## PSMA5 Proteasome 20S subunit alpha 5 in Ovis aries

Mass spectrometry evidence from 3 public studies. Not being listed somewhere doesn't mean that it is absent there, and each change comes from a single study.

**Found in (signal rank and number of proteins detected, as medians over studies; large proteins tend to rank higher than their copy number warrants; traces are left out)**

- liver [no. 640 of 4800 (1 study)]
- sperm [no. 330 of 580 (1 study)]
- lymphatic muscle cells [no. 390 of 770 (1 study)]